Title: ATPW ATP synthase subunit s, mitochondrial in Drosophila melanogaster [A1ZAA9]

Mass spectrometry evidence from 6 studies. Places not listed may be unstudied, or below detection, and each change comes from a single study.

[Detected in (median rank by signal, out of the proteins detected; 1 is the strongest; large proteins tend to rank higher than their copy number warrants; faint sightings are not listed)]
• head — no. 1600 of 5100 (2 studies, 1400 to 1900)
• flight muscle — no. 1600 of 2200 (1 study)
• testis — no. 2900 of 5700 (1 study)
• prepupa — no. 4700 of 6900 (1 study)

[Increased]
• P. entomophila infection (6 h) vs uninfected, in dissected guts of adult male Drosophila melanogaster: 1.8× (n=5)
• P. entomophila infection (16 h) vs uninfected, in dissected guts of adult male Drosophila melanogaster: 1.8× (n=5)